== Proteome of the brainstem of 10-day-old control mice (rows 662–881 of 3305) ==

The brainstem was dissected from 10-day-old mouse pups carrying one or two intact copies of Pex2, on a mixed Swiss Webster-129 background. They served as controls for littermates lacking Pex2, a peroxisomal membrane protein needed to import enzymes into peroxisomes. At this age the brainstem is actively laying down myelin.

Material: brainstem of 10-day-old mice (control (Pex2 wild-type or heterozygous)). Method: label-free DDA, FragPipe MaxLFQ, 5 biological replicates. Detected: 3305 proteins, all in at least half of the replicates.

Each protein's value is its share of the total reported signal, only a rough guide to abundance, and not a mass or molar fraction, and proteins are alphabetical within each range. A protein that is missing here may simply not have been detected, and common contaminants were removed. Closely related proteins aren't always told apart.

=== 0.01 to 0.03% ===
Aars1 [Q8BGQ7]; Abcf1 [Q6P542]; Acaa2 [Q8BWT1]; Aco1 [P28271]; Acot1 [O55137]; Actn4 [P57780]; Adgrl2 [Q8JZZ7]; Agk [Q9ESW4]; Ahcy [P50247]; Ahsa1 [Q8BK64]; Alad [P10518]; Alg2 [Q9DBE8]; Anp32b [Q9EST5]; Ap1m1 [P35585]; Apoo [Q9DCZ4]; Arl3 [Q9WUL7]; Arl6ip5 [Q8R5J9]; Arpc1a [Q9R0Q6]; Arpc2 [Q9CVB6]; Arpc3 [Q9JM76]; Arpc5 [Q9CPW4]; Atp6v1c1 [Q9Z1G3].
Atp6v1g2 [Q9WTT4]; Atp8a1 [P70704]; Auh [Q9JLZ3]; Bcat1 [P24288]; Bin1 [O08539]; Btf3l4 [Q9CQH7]; Cacybp [Q9CXW3]; Calu [O35887]; Camk2d [Q6PHZ2]; Cat [P24270]; Cbx3 [P23198]; Cdc37 [Q61081]; Cdh13 [Q9WTR5]; Cdk5 [P49615]; Chmp4b [Q9D8B3]; Cndp2 [Q9D1A2]; Copa [Q8CIE6]; Coro1a [O89053]; Coro1c [Q9WUM4]; Cox5b [P19536]; Crip2 [Q9DCT8]; Cstb [Q62426].
Cyb5b [Q9CQX2]; Cyb5r3 [Q9DCN2]; Cyfip2 [Q5SQX6]; Cyp51a1 [Q8K0C4]; Dag1 [Q62165]; Dclk2 [Q6PGN3]; Dctn1 [O08788]; Ddost [O54734]; Dnaja1 [P63037]; Dnajb11 [Q99KV1]; Dnajc6 [Q80TZ3]; Dnm3 [Q8BZ98]; Dnpep [Q9Z2W0]; Dync1i2 [O88487]; Eif4g1 [Q6NZJ6]; Elavl1 [P70372]; Epdr1 [Q99M71]; Eprs1 [Q8CGC7]; Ewsr1 [Q61545]; Fam184b [Q0KK56]; Fdps [Q920E5]; Fyn [P39688].
Gabarapl2 [P60521]; Ganab [Q8BHN3]; Gars1 [Q9CZD3]; Gdap1l1 [Q8VE33]; Get3 [O54984]; Glo1 [Q9CPU0]; Gls [D3Z7P3]; Gnas [Q6R0H7]; Gpd1 [P13707]; Gpd2 [Q64521]; H1-1 [P43275]; Hdhd2 [Q3UGR5]; Hnrnpul2 [Q00PI9]; Hp1bp3 [Q3TEA8]; Hsd17b10 [O08756]; Hsd17b12 [O70503]; Hsd17b4 [P51660]; Hsph1 [Q61699]; Hyou1 [Q9JKR6]; Ilf2 [Q9CXY6]; Impa1 [O55023]; Ipo7 [Q9EPL8].
Itpa [Q9D892]; Kgd4 [Q9CQX8]; Kif5c [P28738]; Klc2 [O88448]; Kpnb1 [P70168]; Lamp5 [Q9D387]; Lancl2 [Q9JJK2]; Lin7a [Q8JZS0]; Lmnb1 [P14733]; Macroh2a1 [Q9QZQ8]; Map2k1 [P31938]; Mapk3 [Q63844]; Mapre3 [Q6PER3]; Mgst3 [Q9CPU4]; Mpc1 [P63030]; Mpc2 [Q9D023]; Mpst [Q99J99]; Myef2 [Q8C854]; Napg [Q9CWZ7]; Ncald [Q91X97]; Ncdn [Q9Z0E0]; Nceh1 [Q8BLF1].
Nckap1 [P28660]; Ndrg3 [Q9QYF9]; Ndufa10 [Q99LC3]; Ndufa5 [Q9CPP6]; Ndufb3 [Q9CQZ6]; Ndufb5 [Q9CQH3]; Ndufb6 [Q3UIU2]; Ndufb9 [Q9CQJ8]; Ndufc2 [Q9CQ54]; Ndufv2 [Q9D6J6]; Nipsnap2 [O55126]; Nlgn3 [Q8BYM5]; Nrxn1 [Q9CS84]; Nudc [O35685]; Ola1 [Q9CZ30]; Opa1 [P58281]; Paics [Q9DCL9]; Pak1 [O88643]; Pc [Q05920]; Pcca [Q91ZA3]; Pcp4 [P63054]; Pfkl [P12382].
Pgd [Q9DCD0]; Pgrmc1 [O55022]; Pin1 [Q9QUR7]; Ppid [Q9CR16]; Ppp1cb [P62141]; Ppp1r7 [Q3UM45]; Ppp2r2a [Q6P1F6]; Prkaca [P05132]; Prkar2a [P12367]; Prkcsh [O08795]; Prmt1 [Q9JIF0]; Prph [P15331]; Psip1 [Q99JF8]; Psmc2 [P46471]; Psmc3 [O88685]; Psmc5 [P62196]; Psmc6 [P62334]; Psmd1 [Q3TXS7]; Psmd12 [Q9D8W5]; Psmd2 [Q8VDM4]; Psmd4 [O35226]; Rab10 [P61027].
Rab18 [P35293]; Rab24 [P35290]; Rab6a [P35279]; Rac3 [P60764]; Rad23b [P54728]; Rph3a [P47708]; Rpl28 [P41105]; Rpl29 [P47915]; Rpl32 [P62911]; Rpl36 [P47964]; Rps12 [P63323]; Scamp1 [Q8K021]; Sccpdh [Q8R127]; Scrn1 [Q9CZC8]; Sdhc [Q9CZB0]; Septin2 [P42208]; Serbp1 [Q9CY58]; Serpina1a [P07758]; Serpinh1 [P19324]; Sfxn3 [Q91V61]; Slc12a9 [Q99MR3]; Slc16a1 [P53986].
Slc17a6 [Q8BLE7]; Slc17a7 [Q3TXX4]; Slc1a4 [O35874]; Slc25a1 [Q8JZU2]; Slc2a3 [P32037]; Slc32a1 [O35633]; Slc6a5 [Q761V0]; Slc7a5 [Q9Z127]; Smap1 [Q91VZ6]; Snap47 [Q8R570]; Snd1 [Q78PY7]; Snrpb [P27048]; Snrpd1 [P62315]; Snrpd2 [P62317]; Snx3 [O70492]; Srm [Q64674]; Srsf5 [O35326]; Srsf7 [Q8BL97]; Strap [Q9Z1Z2]; Sub1 [P11031]; Syngr1 [O55100]; Synj1 [Q8CHC4].
Tceal3 [Q8R0A5]; Tm9sf4 [Q8BH24]; Tmed10 [Q9D1D4]; Tmed9 [Q99KF1]; Tmem35a [Q9D328]; Tmx2 [Q9D710]; Tomm40 [Q9QYA2]; Tomm70 [Q9CZW5]; Tpp2 [Q64514]; Trim28 [Q62318]; Trim3 [Q9R1R2]; Txnl1 [Q8CDN6]; Ube2k [P61087]; Ube2m [P61082]; Ubfd1 [Q78JW9]; Uchl5 [Q9WUP7]; Usp15 [Q8R5H1]; Vamp1 [Q62442]; Vps26b [Q8C0E2]; Vps29 [Q9QZ88]; Wars1 [P32921]; Ykt6 [Q9CQW1].